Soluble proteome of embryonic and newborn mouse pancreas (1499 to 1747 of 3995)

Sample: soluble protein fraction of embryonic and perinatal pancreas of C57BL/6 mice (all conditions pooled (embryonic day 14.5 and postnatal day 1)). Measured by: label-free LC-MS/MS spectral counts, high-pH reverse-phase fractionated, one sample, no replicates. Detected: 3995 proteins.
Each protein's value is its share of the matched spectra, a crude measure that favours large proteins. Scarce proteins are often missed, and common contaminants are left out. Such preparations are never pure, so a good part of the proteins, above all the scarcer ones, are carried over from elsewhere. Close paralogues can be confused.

Serine/threonine-protein kinase OSR1 (Oxsr1): 0.013%; Malonyl-CoA-acyl carrier protein transacylase, mitochondrial (Mcat): 0.013%; Programmed cell death protein 10 (Pdcd10): 0.013%; Cystathionine beta-synthase (Cbs): 0.013%; Villin-like protein (Vill): 0.013%; Twinfilin-2 (Twf2): 0.013%; DNA-directed RNA polymerase I subunit RPA1 (Polr1a): 0.013%; Retinol dehydrogenase 11 (Rdh11): 0.013%; Galactokinase (Galk1): 0.013%; UMP-CMP kinase (Cmpk1): 0.013%; Replication protein A 14 kDa subunit (Rpa3): 0.013%; Developmentally-regulated GTP-binding protein 2 (Drg2): 0.013%; Putative lipid scramblase CLPTM1 (Clptm1): 0.013%; Replication protein A 32 kDa subunit (Rpa2): 0.013%; Exocyst complex component 4 (Exoc4): 0.013%; DNA polymerase alpha catalytic subunit (Pola1): 0.013%; Tubulin-specific chaperone D (Tbcd): 0.013%; Hydroxymethylglutaryl-CoA lyase, mitochondrial (Hmgcl): 0.013%; Hypoxanthine-guanine phosphoribosyltransferase (Hprt1): 0.013%.
Secretory carrier-associated membrane protein 3 (Scamp3): 0.013%; Aldo-keto reductase family 1, member C19 (Akr1c19): 0.013%; Chromobox protein homolog 5 (Cbx5): 0.013%; Large ribosomal subunit protein eL33 (Rpl35a): 0.013%; Protein NDRG1 (Ndrg1): 0.013%; Heat shock 70 kDa protein 14 (Hspa14): 0.013%; Anaphase-promoting complex subunit 4 (Anapc4): 0.013%; Adenosine 5'-monophosphoramidase HINT1 (Hint1): 0.013%; Protein LYRIC (Mtdh): 0.013%; General transcription factor IIIC, polypeptide 3 (Gtf3c3): 0.013%; Rho guanine nucleotide exchange factor 2 (Arhgef2): 0.013%; Protein PRRC2C (Prrc2c): 0.013%; Ubiquinone biosynthesis protein COQ9, mitochondrial (Coq9): 0.013%; Large ribosomal subunit protein eL28 (Rpl28): 0.013%; WD repeat-containing protein 18 (Wdr18): 0.013%; DnaJ homolog subfamily C member 7 (Dnajc7): 0.013%; Transmembrane emp24 domain-containing protein 4 (Tmed4): 0.013%; Translocating chain-associated membrane protein 1 (Tram1): 0.013%; NHP2-like protein 1 (Snu13): 0.013%.
Major facilitator superfamily domain-containing protein 10 (Mfsd10): 0.013%; NADH dehydrogenase [ubiquinone] flavoprotein 2, mitochondrial (Ndufv2): 0.013%; NADH dehydrogenase [ubiquinone] 1 beta subcomplex subunit 10 (Ndufb10): 0.013%; Multifunctional procollagen lysine hydroxylase and glycosyltransferase LH3 (Plod3): 0.013%; DNA-directed RNA polymerase II subunit RPB3 (Polr2c): 0.013%; Kinesin-like protein KIF11 (Kif11): 0.013%; Protein CDV3 (Cdv3): 0.013%; Delta(3,5)-Delta(2,4)-dienoyl-CoA isomerase, mitochondrial (Ech1): 0.013%; Calpain-6 (Capn6): 0.013%; Secretogranin-1 (Chgb): 0.013%; Ubiquitin carboxyl-terminal hydrolase 4 (Usp4): 0.013%; (3R)-3-hydroxyacyl-CoA dehydrogenase (Hsd17b8): 0.013%; Calcineurin B homologous protein 1 (Chp1): 0.013%; Dystroglycan 1 (Dag1): 0.013%; Calcium/calmodulin-dependent protein kinase type II subunit gamma (Camk2g): 0.013%; DnaJ homolog subfamily C member 8 (Dnajc8): 0.013%; Cleavage stimulation factor subunit 2 (Cstf2): 0.013%; Asparagine--tRNA ligase, cytoplasmic (Nars1): 0.013%; WD repeat-containing protein 61 (Wdr61): 0.013%.
Guanine nucleotide-binding protein-like 3 (Gnl3): 0.013%; Transcriptional repressor p66-beta (Gatad2b): 0.013%; Short/branched chain specific acyl-CoA dehydrogenase, mitochondrial (Acadsb): 0.013%; SRSF protein kinase 1 (Srpk1): 0.012%; Prostaglandin reductase-3 (Ptgr3): 0.012%; Leucyl-cystinyl aminopeptidase (Lnpep): 0.012%; RNA polymerase II-associated factor 1 homolog (Paf1): 0.012%; NEDD8-activating enzyme E1 regulatory subunit (Nae1): 0.012%; Actin-related protein 2/3 complex subunit 5 (Arpc5): 0.012%; ER membrane protein complex subunit 2 (Emc2): 0.012%; COP9 signalosome complex subunit 7a (Cops7a): 0.012%; Glycine amidinotransferase, mitochondrial (Gatm): 0.012%; WD repeat-containing protein 43 (Wdr43): 0.012%; Prefoldin subunit 5 (Pfdn5): 0.012%; Importin subunit alpha (Kpna6): 0.012%; Stomatin (Stom): 0.012%; Paralemmin-1 (Palm): 0.012%; GTPase-activating protein and VPS9 domain-containing protein 1 (Gapvd1): 0.012%; U5 small nuclear ribonucleoprotein 40 kDa protein (Snrnp40): 0.012%.
COP9 signalosome complex subunit 6 (Cops6): 0.012%; Astrocytic phosphoprotein PEA-15 (Pea15): 0.012%; Peptidyl-prolyl cis-trans isomerase FKBP10 (Fkbp10): 0.012%; Prolyl 3-hydroxylase 1 (P3h1): 0.012%; Spliceosome-associated protein CWC27 homolog (Cwc27): 0.012%; Quinone oxidoreductase (Cryz): 0.012%; Aldo-keto reductase family 1 member B1 (Akr1b1): 0.012%; Glycylpeptide N-tetradecanoyltransferase 1 (Nmt1): 0.012%; Peptidyl-prolyl cis-trans isomerase FKBP8 (Fkbp8): 0.012%; Caspase-6 (Casp6): 0.012%; Torsin-1A-interacting protein 1 (Tor1aip1): 0.012%; Serine/threonine-protein phosphatase (Ppp3cb): 0.012%; Unconventional myosin-Va (Myo5a): 0.012%; Carbonic anhydrase 2 (Ca2): 0.012%; mRNA-decapping enzyme 1A (Dcp1a): 0.012%; Protein-L-isoaspartate O-methyltransferase (Pcmt1): 0.012%; C-terminal-binding protein 1 (Ctbp1): 0.012%; Transducin beta-like protein 3 (Tbl3): 0.012%; YTH domain-containing family protein 3 (Ythdf3): 0.012%.
General transcription factor 3C polypeptide 4 (Gtf3c4): 0.012%; Mitochondrial Rho GTPase 1 (Rhot1): 0.012%; Superkiller complex protein 2 (Skic2): 0.012%; RNA-binding protein 26 (Rbm26): 0.012%; Pregnancy zone protein (Pzp): 0.012%; Kinesin light chain 1 (Klc1): 0.012%; Kinesin-like protein KIF2A (Kif2a): 0.012%; Serine/threonine-protein kinase N2 (Pkn2): 0.012%; SH3 domain-binding protein 1 (Sh3bp1): 0.012%; Collagen alpha-6(VI) chain (Col6a6): 0.012%; Ribosomal protein S6 kinase (Rps6ka1): 0.012%; Cullin-4A (Cul4a): 0.012%; Wings apart-like protein homolog (Wapl): 0.012%; Pumilio homolog 1 (Pum1): 0.012%; Glucose-6-phosphate 1-dehydrogenase X (G6pdx): 0.012%; Ubiquitin-conjugating enzyme E2 K (Ube2k): 0.012%; Amyloid-beta precursor protein (App): 0.012%; SAPS domain family, member 3, isoform CRA_c (Ppp6r3): 0.012%; E3 UFM1-protein ligase 1 (Ufl1): 0.012%.
Epidermal growth factor receptor kinase substrate 8-like protein 2 (Eps8l2): 0.012%; Phosphoinositide 3-kinase adapter protein 1 (Pik3ap1): 0.012%; Protein Red (Ik): 0.012%; Protein transport protein Sec23A (Sec23a): 0.012%; Guanine nucleotide-binding protein G(q) subunit alpha (Gnaq): 0.012%; Tubulin beta-3 chain (Tubb3): 0.012%; Nuclear pore complex protein Nup50 (Nup50): 0.012%; Selenocysteine-specific elongation factor (Eefsec): 0.012%; Ran-binding protein 3 (Ranbp3): 0.012%; THUMP domain-containing protein 1 (Thumpd1): 0.012%; ELKS/Rab6-interacting/CAST family member 1 (Erc1): 0.012%; Tudor-interacting repair regulator protein (Nudt16l1): 0.012%; GDP-fucose protein O-fucosyltransferase 2 (Pofut2): 0.012%; Nucleolar protein 14 (Nop14): 0.012%; ERO1-like protein alpha (Ero1a): 0.012%; Protein disulfide-isomerase TMX3 (Tmx3): 0.012%; Membrane-associated progesterone receptor component 2 (Pgrmc2): 0.012%; SEC23-interacting protein (Sec23ip): 0.012%; Histone H2A type 2-B (H2ac21): 0.012%.
Peptidyl-prolyl cis-trans isomerase FKBP1A (Fkbp1a): 0.012%; Splicing factor 3B subunit 5 (Sf3b5): 0.012%; Charged multivesicular body protein 2a (Chmp2a): 0.012%; Nucleolar complex protein 3 homolog (Noc3l): 0.012%; Thymidylate synthase (Tyms): 0.012%; Iron-sulfur clusters transporter ABCB7, mitochondrial (Abcb7): 0.012%; Anaphase-promoting complex subunit 2 (Anapc2): 0.012%; Syncollin (Sycn): 0.012%; ADP-ribosylation factor-binding protein GGA2 (Gga2): 0.012%; Protein farnesyltransferase/geranylgeranyltransferase type-1 subunit alpha (Fnta): 0.012%; 45 kDa calcium-binding protein (Sdf4): 0.012%; Isocitrate dehydrogenase [NAD] subunit gamma 1, mitochondrial (Idh3g): 0.012%; Ran-specific GTPase-activating protein (Ranbp1): 0.012%; Protein Nbas (Nbas): 0.012%; Periplakin (Ppl): 0.012%; Crooked neck-like protein 1 (Crnkl1): 0.012%; Prefoldin subunit 2 (Pfdn2): 0.012%; SWI/SNF-related matrix-associated actin-dependent regulator of chromatin subfamily A member 1 (Smarca1): 0.012%; Tyrosine-protein phosphatase non-receptor type 23 (Ptpn23): 0.012%.
Liprin-beta-1 (Ppfibp1): 0.012%; ATPase family gene 2 protein homolog A (Afg2a): 0.012%; Delta(14)-sterol reductase LBR (Lbr): 0.012%; Striatin (Strn): 0.012%; Cytosolic 10-formyltetrahydrofolate dehydrogenase (Aldh1l1): 0.012%; Leukocyte elastase inhibitor A (Serpinb1a): 0.012%; Fatty aldehyde dehydrogenase (Aldh3a2): 0.012%; Density-regulated protein (Denr): 0.012%; E3 ubiquitin-protein ligase listerin (Ltn1): 0.012%; E3 ubiquitin-protein ligase HECTD1 (Hectd1): 0.012%; Pinin (Pnn): 0.012%; Epidermal growth factor receptor pathway substrate 15 isoform B (Eps15): 0.012%; WASH complex subunit 5 (Washc5): 0.012%; SAFB-like transcription modulator (Sltm): 0.012%; GRIP and coiled-coil domain-containing protein 2 (Gcc2): 0.012%; AP-3 complex subunit mu-1 (Ap3m1): 0.012%; Elongation factor G, mitochondrial (Gfm1): 0.012%; Histone deacetylase 2 (Hdac2): 0.012%; Transformer-2 protein homolog beta (Tra2b): 0.012%.
Nucleoplasmin-3 (Npm3): 0.012%; ATP synthase F(1) complex subunit delta, mitochondrial (Atp5f1d): 0.012%; Thioredoxin-related transmembrane protein 2 (Tmx2): 0.012%; Actin-related protein 2/3 complex subunit 3 (Arpc3): 0.012%; Pogo transposable element with ZNF domain (Pogz): 0.012%; Putative RNA-binding protein 3 (Rbm3): 0.011%; Platelet-derived growth factor receptor beta (Pdgfrb): 0.011%; Protein Trappc8 (Trappc8): 0.011%; Peptidyl-prolyl cis-trans isomerase-like 1 (Ppil1): 0.011%; Peptidylprolyl isomerase domain and WD repeat-containing protein 1 (Ppwd1): 0.011%; Dystonin (Dst): 0.011%; RNA-binding protein Musashi homolog 1 (Msi1): 0.011%; Laminin subunit beta-2 (Lamb2): 0.011%; Rab3 GTPase-activating protein catalytic subunit (Rab3gap1): 0.011%; cAMP-regulated phosphoprotein 19 (Arpp19): 0.011%; Mitochondrial Rho GTPase 2 (Rhot2): 0.011%; Bax inhibitor 1 (Tmbim6): 0.011%; Ubiquilin-4 (Ubqln4): 0.011%; Brefeldin A-inhibited guanine nucleotide-exchange protein 1 (Arfgef1): 0.011%.
DNA polymerase delta catalytic subunit (Pold1): 0.011%; Epidermal growth factor receptor kinase substrate 8 (Eps8): 0.011%; Ephrin type-B receptor 4 (Ephb4): 0.011%; Replication factor C subunit 3 (Rfc3): 0.011%; Procathepsin L (Ctsl): 0.011%; Sphingomyelin phosphodiesterase 4 (Smpd4): 0.011%; Spliceosome associated factor 3, U4/U6 recycling protein (Sart3): 0.011%; Receptor-type tyrosine-protein phosphatase S (Ptprs): 0.011%; Rab3 GTPase-activating protein non-catalytic subunit (Rab3gap2): 0.011%; SWI/SNF-related matrix-associated actin-dependent regulator of chromatin subfamily B member 1 (Smarcb1): 0.011%; E3 ubiquitin-protein ligase CHIP (Stub1): 0.011%; Replication factor C subunit 5 (Rfc5): 0.011%; Large ribosomal subunit protein mL37 (Mrpl37): 0.011%; Pyrroline-5-carboxylate reductase 3 (Pycr3): 0.011%; Pericentriolar material 1 protein (Pcm1): 0.011%; Mitochondrial inner membrane m-AAA protease component AFG3L2 (Afg3l2): 0.011%; Small COPII coat GTPase SAR1B (Sar1b): 0.011%; Cystatin-C (Cst3): 0.011%; Selenoprotein N (Selenon): 0.011%.
Dedicator of cytokinesis protein 6 (Dock6): 0.011%; EH domain-containing protein 4 (Ehd4): 0.011%; Dedicator of cytokinesis protein 11 (Dock11): 0.011%; Bromodomain-containing protein 4 (Brd4): 0.011%; Vacuolar protein-sorting-associated protein 36 (Vps36): 0.011%; Nuclear pore complex protein Nup153 (Nup153): 0.011%; Putative sodium-coupled neutral amino acid transporter 10 (Slc38a10): 0.011%; Teneurin-4 (Tenm4): 0.011%; Serine/threonine-protein kinase PRP4 homolog (Prp4k): 0.011%; Adapter molecule crk (Crk): 0.011%; (E3-independent) E2 ubiquitin-conjugating enzyme UBE2O (Ube2o): 0.011%; Scaffold attachment factor B2 (Safb2): 0.011%; Protein disulfide-isomerase A5 (Pdia5): 0.011%; Polymerase delta-interacting protein 2 (Poldip2): 0.011%; CDK5 regulatory subunit-associated protein 3 (Cdk5rap3): 0.011%; DnaJ (Hsp40) homolog, subfamily C, member 5, isoform CRA_b (Dnajc5): 0.011%; NAD kinase 2, mitochondrial (Nadk2): 0.011%; Apoptosis regulator BAX (Bax): 0.011%; Ubiquitin recognition factor in ER-associated degradation protein 1 (Ufd1): 0.011%.
Hippocalcin-like protein 1 (Hpcal1): 0.011%; Alpha-2-HS-glycoprotein (Ahsg): 0.011%; Collagen alpha-1(XV) chain (Col15a1): 0.011%; Splicing factor 3A subunit 2 (Sf3a2): 0.011%; Tropomyosin beta chain (Tpm2): 0.011%; 17S U2 SnRNP complex component HTATSF1 (Htatsf1): 0.011%; Extended synaptotagmin-2 (Esyt2): 0.011%; CCAAT/enhancer-binding protein zeta (Cebpz): 0.011%; YLP motif-containing protein 1 (Ylpm1): 0.011%; Nischarin (Nisch): 0.011%; Tubulin alpha-4A chain (Tuba4a): 0.011%; Large ribosomal subunit protein mL65 (Mrps30): 0.011%; V-type proton ATPase 116 kDa subunit a 1 (Atp6v0a1): 0.011%; Endothelial differentiation-related factor 1 (Edf1): 0.011%; Mitochondrial amidoxime reducing component 2 (Mtarc2): 0.011%; Protein MIX23 (Mix23): 0.011%; Alpha-2-antiplasmin (Serpinf2): 0.011%; Sodium-coupled neutral amino acid transporter 5 (Slc38a5): 0.011%; Small nuclear ribonucleoprotein E (Snrpe): 0.011%.
Mitochondrial import inner membrane translocase subunit Tim13 (Timm13): 0.011%; Ras-related protein Rab-3D (Rab3d): 0.011%.